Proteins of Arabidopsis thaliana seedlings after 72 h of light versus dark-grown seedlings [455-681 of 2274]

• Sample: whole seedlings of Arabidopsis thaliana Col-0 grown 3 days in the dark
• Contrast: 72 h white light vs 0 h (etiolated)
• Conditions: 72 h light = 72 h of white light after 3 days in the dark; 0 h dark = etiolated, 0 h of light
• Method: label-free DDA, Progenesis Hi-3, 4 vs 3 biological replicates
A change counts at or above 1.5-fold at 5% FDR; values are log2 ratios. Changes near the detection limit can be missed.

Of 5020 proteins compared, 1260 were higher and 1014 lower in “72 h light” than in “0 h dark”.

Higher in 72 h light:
• rps15 (Small ribosomal subunit protein uS15c) [P56805]	+3.0, 4/4 agree
• PNSL2 (Photosynthetic NDH subunit of lumenal location 2, chloroplastic) [Q9XI73]	+3.0, 4/4 agree
• THA2 (Probable low-specificity L-threonine aldolase 2) [Q9FPH3]	+3.0, 4/4 agree
• LSF1 (Phosphoglucan phosphatase LSF1, chloroplastic) [F4J117]	+3.0, 4/4 agree
• At4g02530 (Thylakoid lumenal 16.5 kDa protein, chloroplastic) [O22773]	+3.0, 4/4 agree
• At3g24190 (AT3g24190/MUJ8_17) [AT3G24190]	+3.0, 4/4 agree
• PNSB1 (Photosynthetic NDH subunit of subcomplex B 1, chloroplastic) [Q9S9N6]	+3.0, 4/4 agree
• At2g34460 (Uncharacterized protein At2g34460, chloroplastic) [Q8H124]	+3.0, 4/4 agree
• CP12-1 (Calvin cycle protein CP12-1, chloroplastic) [O22914]	+3.0, 4/4 agree
• OVA1 (Methionine--tRNA ligase, chloroplastic/mitochondrial) [Q9M2T9]	+3.0, 4/4 agree
• AT5G03880.1	+3.0, 4/4 agree
• CHS (Chalcone synthase) [P13114]	+3.0, 4/4 agree
• CAD7/CAD8 (Cinnamyl alcohol dehydrogenase 7) [Q02971]	+3.0, 4/4 agree
• CBSX2 (CBS domain-containing protein CBSX2, chloroplastic) [Q9C5D0]	+3.0, 4/4 agree
• CYP74A (Allene oxide synthase, chloroplastic) [Q96242]	+2.9, 4/4 agree
• RPL17 (Large ribosomal subunit protein bL17c) [Q9M385]	+2.9, 4/4 agree
• At1g71500 (Uncharacterized protein At1g71500) [AT1G71500]	+2.9, 4/4 agree
• CYP38 (Peptidyl-prolyl cis-trans isomerase CYP38, chloroplastic) [Q9SSA5]	+2.9, 4/4 agree
• LSMT-L ([Fructose-bisphosphate aldolase]-lysine N-methyltransferase, chloroplastic) [Q9XI84]	+2.9, 4/4 agree
• At1g52510 ((thale cress) hypothetical protein) [AT1G52510]	+2.9, 4/4 agree
• FTSH5 (ATP-dependent zinc metalloprotease FTSH 5, chloroplastic) [Q9FH02]	+2.9, 4/4 agree
• At3g29760 (Mitochondrial import inner membrane translocase subunit TIM50) [AT3G29760]	+2.9, 4/4 agree
• AT5G37360.1	+2.9, 4/4 agree
• PPD3 (PsbP domain-containing protein 3, chloroplastic) [Q9S720]	+2.9, 4/4 agree
• CBBY (CBBY-like protein) [Q94K71]	+2.9, 4/4 agree
• PSB27-1 (Photosystem II repair protein PSB27-H1, chloroplastic) [Q9LR64]	+2.9, 4/4 agree
• At1g32220 (Uncharacterized protein At1g32220, chloroplastic) [Q9FVR6]	+2.9, 4/4 agree
• TUFA (Elongation factor Tu, chloroplastic) [P17745]	+2.9, 4/4 agree
• At3g17330 (YTH domain-containing family protein) [AT3G17330]	+2.9, 4/4 agree
• At3g02730 (Thioredoxin F1, chloroplastic) [Q9XFH8]	+2.9, 4/4 agree
• XTH7 (Probable xyloglucan endotransglucosylase/hydrolase protein 7) [Q8LER3]	+2.9, 4/4 agree
• SSL4 (Protein STRICTOSIDINE SYNTHASE-LIKE 4) [Q9SD07]	+2.9, 4/4 agree
• TKL-1 (Transketolase-1, chloroplastic) [Q8RWV0]	+2.9, 4/4 agree
• PU1 (Pullulanase 1, chloroplastic) [Q8GTR4]	+2.9, 4/4 agree
• EMB2369 (Leucine--tRNA ligase, chloroplastic/mitochondrial) [Q9XEA0]	+2.9, 4/4 agree
• STN8 (Serine/threonine-protein kinase STN8, chloroplastic) [Q9LZV4]	+2.8, 4/4 agree
• At3g43540 (Initiation factor 4F subunit (DUF1350)) [AT3G43540]	+2.8, 4/4 agree
• LFNR1 (Ferredoxin--NADP reductase, leaf isozyme 1, chloroplastic) [Q9FKW6]	+2.8, 4/4 agree
• CHI3 (Probable chalcone--flavanone isomerase 3) [Q8VZW3]	+2.8, 4/4 agree
• PMDH2 (Malate dehydrogenase 2, peroxisomal) [Q9ZP05]	+2.8, 4/4 agree
• GT-2 (Trihelix transcription factor GT-2) [Q39117]	+2.8, 4/4 agree
• PDX2 (Probable pyridoxal 5'-phosphate synthase subunit PDX2) [Q8LAD0]	+2.8, 4/4 agree
• CHL (Chloroplastic lipocalin) [Q9STS7]	+2.8, 4/4 agree
• petA (Cytochrome f) [P56771]	+2.8, 4/4 agree
• HEME2 (Uroporphyrinogen decarboxylase 2, chloroplastic) [O22886]	+2.8, 4/4 agree
• CAS (Calcium sensing receptor, chloroplastic) [Q9FN48]	+2.8, 4/4 agree
• FDC2 (Ferredoxin C 2, chloroplastic) [Q9C7Y4]	+2.8, 4/4 agree
• At4g27700 (Rhodanese-like domain-containing protein 14, chloroplastic) [Q94A65]	+2.8, 4/4 agree
• UGT88A1 (UDP-glycosyltransferase 88A1) [Q9LK73]	+2.8, 4/4 agree
• ADNT1/COAC1/COAC2 (Mitochondrial adenine nucleotide transporter ADNT1) [O04619]	+2.8, 4/4 agree
• TYRAAT2/TYRAAT1 (Arogenate dehydrogenase 2, chloroplastic) [Q9LMR3]	+2.8, 4/4 agree
• FTSH1 (ATP-dependent zinc metalloprotease FTSH 1, chloroplastic) [Q39102]	+2.8, 4/4 agree
• RPL4 (Large ribosomal subunit protein uL4c) [O50061]	+2.8, 4/4 agree
• GUN4 (Tetrapyrrole-binding protein, chloroplastic) [Q9LX31]	+2.8, 4/4 agree
• MES2 (Methylesterase 2) [O80476]	+2.8, 4/4 agree
• ndhO (NAD(P)H-quinone oxidoreductase subunit O, chloroplastic) [Q9S829]	+2.8, 4/4 agree
• At5g52970 (Thylakoid lumenal 15.0 kDa protein 2, chloroplastic) [Q9LVV5]	+2.8, 4/4 agree
• RPL11 (Large ribosomal subunit protein uL11c) [Q9MAP3]	+2.8, 4/4 agree
• ORRM6 (Organelle RRM domain-containing protein 6, chloroplastic) [Q9FX45]	+2.8, 4/4 agree
• At1g35340 (ATP-dependent protease La (LON) domain protein) [AT1G35340]	+2.8, 4/4 agree
• SBE2.2 (1,4-alpha-glucan-branching enzyme 2-2, chloroplastic/amyloplastic) [Q9LZS3]	+2.8, 4/4 agree
• UGT78D1 (Flavonol-3-O-rhamnosyltransferase) [Q9S9P6]	+2.8, 4/4 agree
• At4g17560 (Large ribosomal subunit protein bL19cz) [Q8W463]	+2.8, 4/4 agree
• CRR41 (Protein CHLORORESPIRATORY REDUCTION 41, chloroplastic) [Q9C685]	+2.7, 4/4 agree
• PLSP1 (Chloroplast processing peptidase) [Q8H0W1]	+2.7, 4/4 agree
• At4g18810 (NAD(P)-binding Rossmann-fold superfamily protein) [AT4G18810]	+2.7, 4/4 agree
• At4g29670 (Thioredoxin-like 2-2, chloroplastic) [Q8LCT3]	+2.7, 4/4 agree
• At1g06690 (Uncharacterized oxidoreductase At1g06690, chloroplastic) [Q94A68]	+2.7, 4/4 agree
• At5g57040 (VOC domain-containing protein) [AT5G57040]	+2.7, 4/4 agree
• At1g75460 (ATP-dependent protease La (LON) domain protein) [AT1G75460]	+2.7, 4/4 agree
• CYP97C1 (Carotene epsilon-monooxygenase, chloroplastic) [Q6TBX7]	+2.7, 4/4 agree
• At5g01750 (Protein LURP-one-related 15) [Q9LZX1]	+2.7, 4/4 agree
• At3g17930 (DAC) [AT3G17930]	+2.7, 4/4 agree
• rps2 (Small ribosomal subunit protein uS2c) [P56797]	+2.7, 4/4 agree
• RPL5 (Large ribosomal subunit protein uL5c) [O04603]	+2.7, 4/4 agree
• PGRL1A (PGR5-like protein 1A, chloroplastic) [Q8H112]	+2.7, 4/4 agree
• TL29 (Thylakoid lumenal 29 kDa protein, chloroplastic) [P82281]	+2.7, 4/4 agree
• UGT71B1 (UDP-glycosyltransferase 71B1) [Q9LSY9]	+2.7, 4/4 agree
• FKBP19 (Peptidyl-prolyl cis-trans isomerase FKBP19, chloroplastic) [Q9LYR5]	+2.7, 4/4 agree
• At4g10000 (Thioredoxin family protein) [AT4G10000]	+2.7, 4/4 agree
• ANNAT7 (Annexin D7) [Q9LX07]	+2.7, 4/4 agree
• CHLI2 (Magnesium-chelatase subunit ChlI-2, chloroplastic) [Q5XF33]	+2.7, 4/4 agree
• LSF2 (Phosphoglucan phosphatase LSF2, chloroplastic) [Q9SRK5]	+2.7, 4/4 agree
• MRL1 (Pentatricopeptide repeat-containing protein MRL1, chloroplastic) [Q0WLC6]	+2.7, 4/4 agree
• DPE1 (4-alpha-glucanotransferase DPE1, chloroplastic/amyloplastic) [Q9LV91]	+2.7, 4/4 agree
• MET1 (Protein MET1, chloroplastic) [Q94BS2]	+2.7, 4/4 agree
• D2HGDH (D-2-hydroxyglutarate dehydrogenase, mitochondrial) [O23240]	+2.7, 4/4 agree
• At5g58330 (Malate dehydrogenase [NADP], chloroplastic) [Q8H1E2]	+2.7, 4/4 agree
• PER22 (Peroxidase 22) [P24102]	+2.7, 4/4 agree
• MPH1 (Protein MAINTENANCE OF PSII UNDER HIGH LIGHT 1) [Q9FL44]	+2.7, 4/4 agree
• THI1 (Thiamine thiazole synthase, chloroplastic) [Q38814]	+2.7, 4/4 agree
• ABC1K3 (Protein ACTIVITY OF BC1 COMPLEX KINASE 3, chloroplastic) [Q9MA15]	+2.6, 4/4 agree
• CHLD (Magnesium-chelatase subunit ChlD, chloroplastic) [Q9SJE1]	+2.6, 4/4 agree
• PELPK1 (Protein PELPK1) [Q9LXB8]	+2.6, 4/4 agree
• RPL21M (Large ribosomal subunit protein bL21m) [Q8L9A0]	+2.6, 4/4 agree
• rpl14 (Large ribosomal subunit protein uL14c) [P56792]	+2.6, 4/4 agree
• MORF9 (Multiple organellar RNA editing factor 9, chloroplastic) [Q9LPZ1]	+2.6, 4/4 agree
• FC2 (Ferrochelatase-2, chloroplastic) [O04921]	+2.6, 4/4 agree
• ENODL2 (Early nodulin-like protein 2) [Q9T076]	+2.6, 4/4 agree
• PPD6 (PsbP domain-containing protein 6, chloroplastic) [Q9LXX5]	+2.6, 4/4 agree
• CSP41A (Chloroplast stem-loop binding protein of 41 kDa a, chloroplastic) [Q9LYA9]	+2.6, 4/4 agree
• At5g27560 (DUF1995 domain protein, putative (DUF1995)) [AT5G27560]	+2.6, 4/4 agree
• RPL13 (Large ribosomal subunit protein uL13c) [Q9SYL9]	+2.6, 4/4 agree
• HCF244 (Protein HIGH CHLOROPHYLL FLUORESCENCE PHENOTYPE 244, chloroplastic) [O65502]	+2.6, 4/4 agree
• At1g50450 (Saccharopine dehydrogenase NADP binding domain-containing protein) [AT1G50450]	+2.6, 4/4 agree
• At1g60000 (AT1G60000 protein) [AT1G60000]	+2.6, 4/4 agree
• TIC22 (Protein TIC 22, chloroplastic) [Q9SZB2]	+2.6, 4/4 agree
• AT1G71920.2	+2.6, 4/4 agree
• At3g07670 (Rubisco methyltransferase family protein) [AT3G07670]	+2.6, 4/4 agree
• RAF1.1 (Rubisco accumulation factor 1.1, chloroplastic) [Q9LKR8]	+2.6, 4/4 agree
• ISE2 (DExH-box ATP-dependent RNA helicase DExH15 chloroplastic) [B9DFG3]	+2.6, 4/4 agree
• RIBA2 (Monofunctional riboflavin biosynthesis protein RIBA 2, chloroplastic) [Q6NLQ7]	+2.6, 4/4 agree
• GLO5 (Glycolate oxidase 3) [O49506]	+2.6, 4/4 agree

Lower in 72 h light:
• AIG2C (Protein AIG2 C) [Q9MBH1]	-1.8, 4/4 agree
• At3g01930 (Major facilitator superfamily protein) [AT3G01930]	-1.8, 4/4 agree
• SCYL2B/SCYL2A (SCY1-like protein 2 B) [Q9C9H8]	-1.8, 4/4 agree
• CML19 (Calcium-binding protein CML19) [O23184]	-1.8, 4/4 agree
• KUA1 (Transcription factor KUA1) [Q9LVS0]	-1.8, 4/4 agree
• AIG2LB (AIG2-like protein B) [Q9FIX1]	-1.8, 4/4 agree
• At5g16870 (peptidyl-tRNA hydrolase) [AT5G16870]	-1.8, 4/4 agree
• AT1G11600.1	-1.8, 4/4 agree
• At5g64380 (fructose-bisphosphatase) [AT5G64380]	-1.8, 4/4 agree
• At5g45510 (Probable disease resistance protein At5g45510) [Q8VZC7]	-1.8, 4/4 agree
• EML3 (Protein EMSY-LIKE 3) [F4K2F0]	-1.8, 4/4 agree
• DEX1 (Protein DEFECTIVE IN EXINE FORMATION 1) [F4IYM4]	-1.8, 4/4 agree
• At1g64390 (Endoglucanase 6) [Q42059]	-1.8, 4/4 agree
• At5g44310 (Late embryogenesis abundant protein (LEA) family protein) [AT5G44310]	-1.8, 4/4 agree
• PSB28 (Photosystem II reaction center PSB28 protein, chloroplastic) [Q8W0Y8]	-1.8, 4/4 agree
• At3g05190 (Branched-chain-amino-acid aminotransferase-like protein 1) [Q8W0Z7]	-1.8, 4/4 agree
• SCD1 (DENN domain and WD repeat-containing protein SCD1) [Q8RXA7]	-1.8, 4/4 agree
• XEG113 (Arabinosyltransferase XEG113) [Q8VXZ5]	-1.7, 4/4 agree
• At5g55050 (GDSL esterase/lipase At5g55050) [Q9FIA1]	-1.7, 4/4 agree
• NRT3.1 (High-affinity nitrate transporter 3.1) [Q9FGS5]	-1.7, 4/4 agree
• LRX2/LRX1 (Leucine-rich repeat extensin-like protein 2) [O48809]	-1.7, 4/4 agree
• NFD3 (Small ribosomal subunit protein uS11m) [Q8VZT8]	-1.7, 4/4 agree
• CCaP3 (Cytosolic calcium-binding protein 3) [Q9LX34]	-1.7, 4/4 agree
• RPN1B (26S proteasome non-ATPase regulatory subunit 2 homolog B) [Q6XJG8]	-1.7, 4/4 agree
• At1g47840 (Hexokinase-like 1 protein) [Q9FZG4]	-1.7, 4/4 agree
• At2g18540 (Vicilin-like seed storage protein At2g18540) [F4IQK5]	-1.7, 4/4 agree
• At1g29090 (Uncharacterized protein) [AT1G29090]	-1.7, 4/4 agree
• At1g12010 (1-aminocyclopropane-1-carboxylate oxidase 3) [O65378]	-1.7, 4/4 agree
• At1g71250 (GDSL esterase/lipase At1g71250) [Q9FVV1]	-1.7, 4/4 agree
• At3g03590 (DM2 domain-containing protein) [AT3G03590]	-1.7, 4/4 agree
• RABG2 (Ras-related protein RABG2) [Q9SJ11]	-1.7, 4/4 agree
• CRK34/CRK14/CRK25/… (Cysteine-rich receptor-like protein kinase 34) [Q9LDQ3]	-1.6, 4/4 agree
• At4g21020 (Late embryogenesis abundant protein (LEA) family protein) [AT4G21020]	-1.6, 4/4 agree
• HVA22B (HVA22-like protein b) [Q9SYX7]	-1.6, 4/4 agree
• PLP1/PLP5 (Patatin-like protein 1) [O23179]	-1.6, 4/4 agree
• AT3G12915.1	-1.6, 4/4 agree
• LEA46 (Late embryogenesis abundant protein 46) [Q9FG31]	-1.6, 4/4 agree
• At4g00560 (NAD(P)-binding Rossmann-fold superfamily protein) [AT4G00560]	-1.6, 4/4 agree
• At3g02650 (Small ribosomal subunit protein mS80 (rPPR6)) [P0C896]	-1.6, 4/4 agree
• CSN2 (COP9 signalosome complex subunit 2) [Q8W207]	-1.6, 4/4 agree
• LCAT3 (Phospholipase A(1) LCAT3) [Q93V61]	-1.6, 4/4 agree
• At3g20920 (Translocation protein SEC62) [AT3G20920]	-1.6, 4/4 agree
• FKBP12 (Peptidyl-prolyl cis-trans isomerase FKBP12) [Q8LGG0]	-1.6, 4/4 agree
• PYL2 (Abscisic acid receptor PYL2) [O80992]	-1.6, 4/4 agree
• VPS35A (Vacuolar protein sorting-associated protein 35A) [Q7X659]	-1.6, 4/4 agree
• GLP4/At1g02335 (Germin-like protein subfamily 2 member 1) [P94014]	-1.6, 4/4 agree
• TOL9 (TOM1-like protein 9) [Q8L860]	-1.6, 4/4 agree
• EXPB1 (Expansin-B1) [Q9SKU2]	-1.6, 4/4 agree
• EXLA2 (Expansin-like A2) [Q9SVE5]	-1.6, 4/4 agree
• At5g01210 (AT5g01210/F7J8_190) [AT5G01210]	-1.6, 4/4 agree
• At1g09500 (AT1G09500 protein) [AT1G09500]	-1.6, 4/4 agree
• CCaP1 (Cytosolic calcium-binding protein 1) [Q9SXE9]	-1.6, 4/4 agree
• At5g46230 (Uncharacterized protein At5g46230) [AT5G46230]	-1.6, 4/4 agree
• PHOT1 (Phototropin-1) [O48963]	-1.6, 4/4 agree
• GDPD2 (Glycerophosphodiester phosphodiesterase GDPD2) [Q9FLM1]	-1.6, 4/4 agree
• At1g04290 ((thale cress) hypothetical protein) [AT1G04290]	-1.6, 4/4 agree
• APA3 (Aspartic proteinase A3) [Q9XEC4]	-1.6, 4/4 agree
• PIP2-4/PIP2-8 (Probable aquaporin PIP2-4) [Q9FF53]	-1.6, 4/4 agree
• At5g26320 (MATH domain-containing protein) [AT5G26320]	-1.6, 4/4 agree
• At5g42290 (Uncharacterized protein) [AT5G42290]	-1.6, 4/4 agree
• ASP3 (Aspartate aminotransferase 3, chloroplastic) [P46644]	-1.6, 4/4 agree
• GSTU22 (Glutathione S-transferase U22) [Q8GYM1]	-1.6, 4/4 agree
• At2g25940 (Vacuolar-processing enzyme alpha-isozyme) [P49047]	-1.6, 4/4 agree
• CSI1 (Protein CELLULOSE SYNTHASE INTERACTIVE 1) [F4IIM1]	-1.6, 4/4 agree
• CSD1 (Superoxide dismutase [Cu-Zn] 1) [P24704]	-1.6, 4/4 agree
• APG (GDSL esterase/lipase APG) [Q9LU14]	-1.6, 4/4 agree
• BCAT4 (Methionine aminotransferase BCAT4) [Q9LE06]	-1.6, 4/4 agree
• At3g15980 (Coatomer subunit beta'-3) [Q8L828]	-1.5, 4/4 agree
• CPL1 (RNA polymerase II C-terminal domain phosphatase-like 1) [Q5YDB6]	-1.5, 4/4 agree
• XTH24 (Xyloglucan endotransglucosylase/hydrolase protein 24) [P24806]	-1.5, 4/4 agree
• XTH5 (Probable xyloglucan endotransglucosylase/hydrolase protein 5) [Q9XIW1]	-1.5, 4/4 agree
• ACX2 (Acyl-coenzyme A oxidase 2, peroxisomal) [O65201]	-1.5, 4/4 agree
• At1g77540 (Acetyltransferase At1g77540) [Q9CAQ2]	-1.5, 4/4 agree
• GAPCP2 (Glyceraldehyde-3-phosphate dehydrogenase GAPCP2, chloroplastic) [Q5E924]	-1.5, 4/4 agree
• SOT8 (Cytosolic sulfotransferase 8) [Q9FX56]	-1.5, 4/4 agree
• At1g44770 (At1g44770) [AT1G44770]	-1.5, 4/4 agree
• PME2 (Pectinesterase 2) [Q42534]	-1.5, 4/4 agree
• CGR3 (Probable pectin methylesterase CGR3) [Q0WPN7]	-1.5, 4/4 agree
• EXPA11 (Expansin-A11) [Q9LNU3]	-1.5, 4/4 agree
• STR18 (Thiosulfate sulfurtransferase 18) [Q9FKW8]	-1.5, 4/4 agree
• At5g01300 (PEBP (Phosphatidylethanolamine-binding protein) family protein) [AT5G01300]	-1.5, 4/4 agree
• MUR3 (Xyloglucan galactosyltransferase MUR3) [Q7XJ98]	-1.5, 4/4 agree
• At1g07040 (2-oxoadipate dioxygenase/decarboxylase, chloroplastic) [Q9LMJ7]	-1.5, 4/4 agree
• At4g13180 (Uncharacterized protein) [AT4G13180]	-1.5, 4/4 agree
• At1g05350 (Ubiquitin-like modifier-activating enzyme 5) [O23034]	-1.5, 4/4 agree
• TUBB1 (Tubulin beta-1 chain) [P12411]	-1.5, 4/4 agree
• DELTA-OAT (Ornithine aminotransferase, mitochondrial) [Q9FNK4]	-1.5, 4/4 agree
• JAL36 (Jacalin-related lectin 36) [Q9LIF8]	-1.5, 4/4 agree
• At1g60970 (Coatomer subunit zeta-1) [Q940S5]	-1.5, 4/4 agree
• URH2 (Probable uridine nucleosidase 2) [Q8LAC4]	-1.5, 4/4 agree
• PVA21 (Vesicle-associated protein 2-1) [Q9LVU1]	-1.5, 4/4 agree
• At3g17940 (Aldose 1-epimerase) [AT3G17940]	-1.5, 4/4 agree
• CSN6B (COP9 signalosome complex subunit 6b) [Q8W1P0]	-1.5, 4/4 agree
• At5g50700 (11-beta-hydroxysteroid dehydrogenase-like) [AT5G50700]	-1.5, 4/4 agree
• GC1 (Golgin candidate 1) [Q8S8N9]	-1.5, 4/4 agree
• At4g25580 (CAP160 protein) [AT4G25580]	-1.5, 4/4 agree
• CLPB1/CLPB2 (Chaperone protein ClpB1) [P42730]	-1.5, 4/4 agree
• RTNLB2 (Reticulon-like protein B2) [Q9SUT9]	-1.5, 4/4 agree
• At4g33380 (Apple domain-containing protein) [AT4G33380]	-1.5, 4/4 agree
• CPSF73-I (Cleavage and polyadenylation specificity factor subunit 3-I) [Q9C952]	-1.5, 4/4 agree
• CYP19-4 (Peptidyl-prolyl cis-trans isomerase CYP19-4) [Q8LDP4]	-1.5, 4/4 agree
• At3g18230 (Uncharacterized protein At3g18230) [AT3G18230]	-1.5, 4/4 agree
• At2g35010 (Thioredoxin O1, mitochondrial) [O64764]	-1.5, 4/4 agree
• SCPL20/SCPL21 (Serine carboxypeptidase-like 20) [Q8L7B2]	-1.5, 4/4 agree
• SCPL44 (Serine carboxypeptidase-like 44) [Q9MAR8]	-1.5, 4/4 agree
• PDF1 (Protodermal factor 1) [Q9S728]	-1.4, 4/4 agree
• RPP2C (Large ribosomal subunit protein P2x) [Q9LH85]	-1.4, 4/4 agree
• STKL1/STKL2 (Transcription factor STKL1) [Q8LG05]	-1.4, 4/4 agree
• CIA1 (Protein CIA1) [O80990]	-1.4, 4/4 agree
• AGD6 (Probable ADP-ribosylation factor GTPase-activating protein AGD6) [Q9M354]	-1.4, 4/4 agree
• BHLH129 (Transcription factor bHLH129) [Q9ZW81]	-1.4, 4/4 agree
• SIK1 (Serine/threonine-protein kinase 1) [O24527]	-1.4, 4/4 agree
• PER36 (Peroxidase 36) [Q9SD46]	-1.4, 4/4 agree
• GLCNAC1PUT1 (UDP-N-acetylglucosamine diphosphorylase 1) [Q940S3]	-1.4, 4/4 agree